Thymidine (entries 1 to 190 of 380)

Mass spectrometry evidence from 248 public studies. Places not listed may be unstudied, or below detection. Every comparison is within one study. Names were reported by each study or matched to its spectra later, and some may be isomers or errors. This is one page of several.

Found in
* blood serum (Mus musculus) — 25 studies
* blood plasma (Mus musculus) — 22 studies
* liver (Mus musculus) — 14 studies
* cecal contents (Mus musculus) — 9 studies
* heart (Mus musculus) — 9 studies
* feces (Homo sapiens) — 8 studies
* kidney (Mus musculus) — 7 studies
* blood plasma (Homo sapiens) — 6 studies
* feces (Mus musculus) — 6 studies
* infected red blood cells (Plasmodium falciparum with Homo sapiens) — 6 studies
* bone marrow-derived macrophages (Mus musculus) — 5 studies
* cerebrospinal fluid (Mus musculus) — 5 studies
* K562 cells (Homo sapiens) — 4 studies
* spleen (Mus musculus) — 4 studies
* left ventricle (Homo sapiens) — 3 studies
* blood serum (Homo sapiens) — 3 studies
* brain (Mus musculus) — 3 studies
* feces (microbial community with Homo sapiens) — 3 studies
* skeletal muscle (Bos taurus) — 2 studies
* breast cancer cell lines (Homo sapiens) — 2 studies
* kidney cancer cell lines (Homo sapiens) — 2 studies
* liver cancer cell lines (Homo sapiens) — 2 studies
* prostate cancer cell lines (Homo sapiens) — 2 studies
* sputum (Homo sapiens) — 2 studies
* liver (Homo sapiens) — 2 studies
* induced neurons (Homo sapiens) — 2 studies
* multiple myeloma cells (Homo sapiens) — 2 studies
* urine (Homo sapiens) — 2 studies
* right ventricle (Homo sapiens) — 2 studies
* lung (Mus musculus) — 2 studies
* hypothalamus (Mus musculus) — 2 studies
* quadriceps muscle (Mus musculus) — 2 studies
* small intestine contents (Mus musculus) — 2 studies
* hippocampus (Mus musculus) — 2 studies
* cecum (Mus musculus) — 2 studies
* cerebral cortex (Mus musculus) — 2 studies
* urine (Mus musculus) — 2 studies
* retina (Mus musculus) — 2 studies
* colon contents (Mus musculus) — 2 studies
* frontal cortex (Mus musculus) — 2 studies
* gastrocnemius muscle (Mus musculus) — 2 studies
* blood plasma (Rattus norvegicus) — 2 studies
* right ventricle (Rattus norvegicus) — 2 studies
* cultured cells (Saccharomyces cerevisiae) — 2 studies
* feces (microbial community with Mus musculus) — 2 studies
* cultured cells (Acinetobacter johnsonii) — 1 study
* cultured cells (Acinetobacter radioresistens) — 1 study
* eggs (Aedes albopictus) — 1 study
* cultured cells (Amycolatopsis) — 1 study
* whole plant (Arabidopsis thaliana) — 1 study
* inflorescence (Arabidopsis thaliana) — 1 study
* leaf (Arabidopsis thaliana) — 1 study
* root (Arabidopsis thaliana) — 1 study
* merozoites (Babesia divergens) — 1 study
* cultured cells (Beauveria bassiana) — 1 study
* blood serum (Bos indicus) — 1 study
* blood plasma (Bos taurus) — 1 study
* uterine fluid (Bos taurus) — 1 study
* L1 larva (Caenorhabditis elegans) — 1 study
* duodenum (Canis lupus familiaris) — 1 study
* ileum (Canis lupus familiaris) — 1 study
* colon (Canis lupus familiaris) — 1 study
* rectum (Canis lupus familiaris) — 1 study
* MDCK cells (Canis lupus familiaris) — 1 study
* milk (Capra hircus) — 1 study
* mother bulb (Corydalis yanhusuo) — 1 study
* son bulb (Corydalis yanhusuo) — 1 study
* larva (Danio rerio) — 1 study
* cultured cells (Escherichia coli) — 1 study
* feces (Felis catus) — 1 study
* cultured cells (Fusobacterium nucleatum) — 1 study
* latex (Hevea brasiliensis) — 1 study
* autonomic ganglia cancer cell lines (Homo sapiens) — 1 study
* biliary tract cancer cell lines (Homo sapiens) — 1 study
* bone cancer cell lines (Homo sapiens) — 1 study
* central nervous system cancer cell lines (Homo sapiens) — 1 study
* endometrium cancer cell lines (Homo sapiens) — 1 study
* haematopoietic and lymphoid cancer cell lines (Homo sapiens) — 1 study
* large intestine cancer cell lines (Homo sapiens) — 1 study
* lung cancer cell lines (Homo sapiens) — 1 study
* esophagus cancer cell lines (Homo sapiens) — 1 study
* ovary cancer cell lines (Homo sapiens) — 1 study
* pancreas cancer cell lines (Homo sapiens) — 1 study
* pleura cancer cell lines (Homo sapiens) — 1 study
* salivary gland cancer cell lines (Homo sapiens) — 1 study
* skin cancer cell lines (Homo sapiens) — 1 study
* soft tissue cancer cell lines (Homo sapiens) — 1 study
* stomach cancer cell lines (Homo sapiens) — 1 study
* thyroid cancer cells (Homo sapiens) — 1 study
* upper aerodigestive tract cancer cell lines (Homo sapiens) — 1 study
* urinary tract cancer cells (Homo sapiens) — 1 study
* BeWo cells (Homo sapiens) — 1 study
* B-cell lymphoma cell lines (Homo sapiens) — 1 study
* Ewing sarcoma cell lines (Homo sapiens) — 1 study
* bile duct cancer cell lines (Homo sapiens) — 1 study
* chondrosarcoma cell lines (Homo sapiens) — 1 study
* colorectal cancer cell lines (Homo sapiens) — 1 study
* endometrial cancer cell lines (Homo sapiens) — 1 study
* esophageal cancer cell lines (Homo sapiens) — 1 study
* glioma cells (Homo sapiens) — 1 study
* NSCLC cell lines (Homo sapiens) — 1 study
* small cell lung cancer cells (Homo sapiens) — 1 study
* Burkitt lymphoma cell lines (Homo sapiens) — 1 study
* diffuse large B-cell lymphoma cell lines (Homo sapiens) — 1 study
* Hodgkin lymphoma cell lines (Homo sapiens) — 1 study
* medulloblastoma cell lines (Homo sapiens) — 1 study
* melanoma cell lines (Homo sapiens) — 1 study
* mesothelioma cell lines (Homo sapiens) — 1 study
* neuroblastoma cell lines (Homo sapiens) — 1 study
* osteosarcoma cell lines (Homo sapiens) — 1 study
* ovarian cancer cell lines (Homo sapiens) — 1 study
* pancreatic cancer cell lines (Homo sapiens) — 1 study
* fibroblasts (Homo sapiens) — 1 study
* platelets (Homo sapiens) — 1 study
* jejunum lumen (Homo sapiens) — 1 study
* HOG cells (Homo sapiens) — 1 study
* U2OS cells (Homo sapiens) — 1 study
* saliva (Homo sapiens) — 1 study
* intestinal lumen (Homo sapiens) — 1 study
* stool (Homo sapiens) — 1 study
* fallopian tube epithelial cells (Homo sapiens) — 1 study
* ovarian cancer cells (Homo sapiens) — 1 study
* amniotic fluid (Homo sapiens) — 1 study
* cerebrospinal fluid (Homo sapiens) — 1 study
* peripheral blood mononuclear cells (Homo sapiens) — 1 study
* xenograft tumor (Homo sapiens with Mus musculus) — 1 study
* cortical organoids (Homo sapiens) — 1 study
* primary tumor (Homo sapiens) — 1 study
* metastatic tumor (Homo sapiens) — 1 study
* JHOC-5 cells (Homo sapiens) — 1 study
* CAL-120 cells (Homo sapiens) — 1 study
* MCF7 cells (Homo sapiens) — 1 study
* MDA-MB-231 cells (Homo sapiens) — 1 study
* MDA-MB-468 cells (Homo sapiens) — 1 study
* SUM159PT cells (Homo sapiens) — 1 study
* BT-474 cells (Homo sapiens) — 1 study
* pulmonary artery smooth muscle cells (Homo sapiens) — 1 study
* HEK293 cells (Homo sapiens) — 1 study
* iPSC-derived cardiomyocytes (Homo sapiens) — 1 study
* A549 cells (Homo sapiens) — 1 study
* T cells (Homo sapiens) — 1 study
* MIA PaCa-2 cells (Homo sapiens) — 1 study
* red blood cells (Homo sapiens with Plasmodium falciparum) — 1 study
* CAR-T cells (Homo sapiens) — 1 study
* red blood cells (Homo sapiens with Babesia divergens) — 1 study
* HEK293T cells (Homo sapiens) — 1 study
* right atrium (Homo sapiens) — 1 study
* cecal contents (Mesocricetus auratus) — 1 study
* blood plasma (Mirounga angustirostris) — 1 study
* gut (Mus musculus) — 1 study
* bone marrow (Mus musculus) — 1 study
* feces (Mus musculus with Bacteroides acidifaciens) — 1 study
* feces (Mus musculus with Clostridia) — 1 study
* feces (Mus musculus with Escherichia coli) — 1 study
* glioblastoma neurospheres (Mus musculus) — 1 study
* placenta (Mus musculus) — 1 study
* nucleus accumbens (Mus musculus) — 1 study
* cecal contents (Mus musculus with Clostridioides difficile) — 1 study
* blood serum (Mus musculus with Pseudomonas aeruginosa) — 1 study
* tumor interstitial fluid (Mus musculus) — 1 study
* kidney cortex (Mus musculus) — 1 study
* skeletal muscle (Mus musculus) — 1 study
* soft tissue sarcoma (Mus musculus) — 1 study
* cecal contents (Mus musculus with Bacteroides thetaiotaomicron with Clostridium sporogenes with Escherichia coli) — 1 study
* cecal contents (Mus musculus with Bacteroides thetaiotaomicron with Clostridium sporogenes with Escherichia coli with Clostridioides difficile) — 1 study
* cecal contents (Mus musculus with Bacteroides thetaiotaomicron with Collinsella aerofaciens with Eubacterium rectale with Parabacteroides distasonis with Edwardsiella tarda) — 1 study
* cecal contents (Mus musculus with Bacteroides thetaiotaomicron with Collinsella aerofaciens with Eubacterium rectale with Parabacteroides distasonis with Edwardsiella tarda with Clostridium sporogenes) — 1 study
* cecal contents (Mus musculus with Bacteroides thetaiotaomicron) — 1 study
* cecal contents (Mus musculus with Clostridium sporogenes) — 1 study
* feces (Mus musculus with Bacteroides thetaiotaomicron with Collinsella aerofaciens with Eubacterium rectale with Parabacteroides distasonis with Edwardsiella tarda with Clostridium sporogenes) — 1 study
* feces (Mus musculus with Bacteroides thetaiotaomicron) — 1 study
* urine (Mus musculus with Bacteroides thetaiotaomicron) — 1 study
* urine (Mus musculus with Clostridium sporogenes) — 1 study
* urine (Mus musculus with Citrobacter portucalensis) — 1 study
* cecal contents (Mus musculus with Anaerostipes sp.) — 1 study
* cecal contents (Mus musculus with Citrobacter portucalensis) — 1 study
* feces (Mus musculus with Anaerostipes sp.) — 1 study
* feces (Mus musculus with Citrobacter portucalensis) — 1 study
* blood serum (Mus musculus with Citrobacter portucalensis) — 1 study
* urine (Mus musculus with Anaerostipes sp.) — 1 study
* blood plasma (Mus musculus with Plasmodium chabaudi) — 1 study
* medulla (Mus musculus) — 1 study
* midbrain (Mus musculus) — 1 study
* olfactory bulb (Mus musculus) — 1 study
* pons (Mus musculus) — 1 study
* thalamus (Mus musculus) — 1 study
* basal ganglia (Mus musculus) — 1 study
* brown adipose tissue (Mus musculus) — 1 study
* peritoneal macrophages (Mus musculus) — 1 study
* peritoneal macrophages (Mus musculus with Homo sapiens) — 1 study